Aspartate carbamoyltransferase catalytic subunit (pyrB) in Escherichia coli

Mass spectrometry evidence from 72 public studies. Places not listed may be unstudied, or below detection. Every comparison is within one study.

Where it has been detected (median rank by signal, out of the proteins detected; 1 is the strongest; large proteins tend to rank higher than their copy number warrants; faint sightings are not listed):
• biofilm; no. 84 of 2100 (2 studies, 73 to 95)
• cultured cells; no. 470 of 1700 (62 studies, middle half 230 to 750)
• cultured cells (Escherichia coli with Escherichia virus T7); no. 870 of 2700 (1 study)
• cultured cells (Escherichia coli with Piromyces finnis); no. 930 of 1600 (1 study)
• cultured cells (Escherichia coli with Eggerthella lenta); no. 860 of 1300 (1 study)
• cultured cells (Escherichia coli with Escherichia phage hildybeyeler); no. 1200 of 2400 (1 study)
• SNU-C5 cells (Homo sapiens with Escherichia coli); no. 4100 of 9100 (1 study)

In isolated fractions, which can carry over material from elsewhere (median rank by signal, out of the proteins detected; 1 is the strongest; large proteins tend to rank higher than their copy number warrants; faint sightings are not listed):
• cultured cells, soluble fraction; no. 9 of 2100 (1 study)
• cultured cells, protein aggregates; no. 25 of 2400 (1 study)
• cultured cells, soluble high molecular weight fraction; no. 24 of 1800 (1 study)
• culture medium (Escherichia phage lambda with Escherichia coli); no. 41 of 1500 (1 study)

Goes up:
• ssrA deletion vs wild type, both with pMW118 vector, in Escherichia coli BW25113 cultures carrying the pMW118 vector: 4.4× (n=3)
• exponential phase vs lag phase, in Escherichia coli K-12 DH5α cells grown in M9LB medium: 1.5× (n=3)
• early stationary phase vs exponential phase, in Escherichia coli K-12 DH5α cells grown in M9LB medium: 1.7× (n=3)
• lon E240K suppressor vs rnpA49 parent, both at 30 C, in Escherichia coli K-12 MG1655 cultures: 6.9× (n=2)
• lon E240K suppressor vs rnpA49 parent, both at 40 C, in Escherichia coli K-12 MG1655 cultures: 5.4× (n=2)
• 5x rnpA49 amplification vs rnpA49 parent, both at 30 C, in Escherichia coli K-12 MG1655 cultures: 6.3× (n=2)
• 5x rnpA49 amplification vs rnpA49 parent, both at 40 C, in Escherichia coli K-12 MG1655 cultures: 4.8× (n=2)
• 2,2'-dipyridyl (iron chelation) vs no chelator, in tusA deletion, in Escherichia coli BW25113 cells grown anaerobically in LB with nitrate: 1.9× (n=3)
• 0.45 mM glyphosate from start (chronic) vs vehicle control, in Escherichia coli K-12 MG1655 cultures in minimal medium: 1.5× (n=3)
• K4M-derived strains (cnFDH) vs K4e parent (psFDH), during mevalonate production, in formatotrophic engineered Escherichia coli strains carrying a mevalonate pathway plasmid, grown on formate and glucose: 2× (n=4)
• K4M* strain vs K4e parental strain, during mevalonate production, in engineered formatotrophic Escherichia coli K4 strains carrying the mevalonate pathway plasmid: 1.8× (n=4)
• evolved K4Me1 vs K4e parental strain, during mevalonate production, in engineered formatotrophic Escherichia coli K4 strains carrying the mevalonate pathway plasmid: 2.3× (n=4)
• evolved K4Me2 vs K4e parental strain, during mevalonate production, in engineered formatotrophic Escherichia coli K4 strains carrying the mevalonate pathway plasmid: 1.9× (n=4)
• K4M* strain vs K4e parental strain, in engineered formatotrophic Escherichia coli K4 strains: 1.9× (n=3)
• evolved K4Me1 vs K4e parental strain, in engineered formatotrophic Escherichia coli K4 strains: 2.3× (n=3)
• glucose plus casamino acids vs glucose only, strain LY177, in Escherichia coli cells grown in M9 minimal medium: 2.1× (n=3)
• tolC ybjP double deletion vs wild type, exponential phase, in Escherichia coli BW25113 cells grown in Mueller Hinton broth, exponential phase: 6.8× (n=3)
• 0.05 mM IPTG vs no IPTG, phaB plasmid, in engineered E. coli strain MX203 cultures: 1.8× (n=3)
• 0.5 mM IPTG vs no IPTG, phaB plasmid, in engineered E. coli strain MX203 cultures: 2.2× (n=3)
• EPEC-0 infection (2 h) vs uninfected, in human SNU-C5 colorectal cancer cells: 10× (n=2)
• EPEC-1 infection (2 h) vs uninfected, in human SNU-C5 colorectal cancer cells: 50× (n=2)
• EPEC-2 infection (2 h) vs uninfected, in human SNU-C5 colorectal cancer cells: 46× (n=2)
• EPEC-1 TirAA infection (2 h) vs uninfected, in human SNU-C5 colorectal cancer cells: 65× (n=2)

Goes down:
• dnaKJ deletion vs wild type, in Escherichia coli MG1655 cells grown in LB: 3.4× (n=2)
• dnaKJ and lon deletion vs wild type, in Escherichia coli MG1655 cells grown in LB: 4.2× (n=2)
• editing-deficient IleRS vs wild-type IleRS, both with clpB deletion and valine added, in Escherichia coli K-12 cells: 1.5× (n=4)
• combined ettA, uup, yheS and ybiT deletion vs wild type, in Escherichia coli BW25113 total proteome: 5.1× (n=2)
• human serum vs RPMI medium, 2 h, in Escherichia coli clinical strain B36 cells: 2.7× (n=6)
• human serum vs RPMI medium, 2 h, in Escherichia coli clinical strain MS14387 cells: 2.1× (n=6)
• aerobic vs anaerobic growth, wild type, in uropathogenic Escherichia coli CFT073 cells grown in MOPS glucose minimal medium: 2× (n=3)
• aerobic vs anaerobic growth, wild type, in Escherichia coli K-12 MG1655 cells grown in MOPS glucose minimal medium: 1.6× (n=3)
• 90 min outgrowth vs stationary phase (0 min), in Escherichia coli K-12 cells growing in LB: 14× (n=2)
• miaA deletion vs wild type, in extraintestinal pathogenic Escherichia coli strain UTI89 grown in LB to mid-log phase: 1.7× (n=3)
• rpoB H526Y mutant vs wild type, in Escherichia coli MG1655 cultures grown to mid-log phase: 2.1× (n=3)
• sdsR deletion vs wild type, in Escherichia coli K-12 MG1655 cells grown in Gutnick minimal medium and nitrogen-starved for 24 h: 1.6× (n=3)
• nitroxoline-resistant mutant M10 vs wild type, in Escherichia coli ATCC 25922 grown to early stationary phase in Mueller-Hinton broth: 4.5× (n=4)
• recA deletion vs wild type, both treated with ciprofloxacin, in Escherichia coli ATCC 25922 cultures in LB medium: 1.5× (n=6)
• corramycin (0.125x MIC) vs DMSO, in Escherichia coli ATCC 25922 cells grown in LB to early stationary phase: 2.4× (n=4)
• strain LY177 vs strain BW25113, both in glucose, in Escherichia coli cells grown in M9 minimal medium: 1.9× (n=3)
• Resc4 expression vs natural metC expression, in soluble fraction of E. coli delta metC cells grown in minimal medium to stationary phase: 2.3× (n=3)

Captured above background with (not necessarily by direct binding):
• His-tagged SecYEG pull-down vs untagged SecYEG control, without cross-linking, in TALON pull-downs of membrane extracts from Escherichia coli BL21 cells overexpressing SecYEG: 8.7× (n=4)
• His-tagged SecYEG pull-down vs untagged SecYEG control, both cross-linked with DSS, in TALON pull-downs of membrane extracts from Escherichia coli BL21 cells overexpressing SecYEG: 16× (n=4)
• Ap3A photoaffinity probe with UV vs beads only, in streptavidin pull-downs from wild-type Escherichia coli cell lysate: 10× (n=3)
• Ap3A photoaffinity probe vs control compound con-1, in streptavidin pull-downs from wild-type Escherichia coli cell lysate: 11× (n=3)

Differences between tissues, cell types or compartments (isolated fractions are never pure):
• outer membrane vesicles vs parent whole bacteria, in Escherichia coli cultured cells: 15× lower (n=3)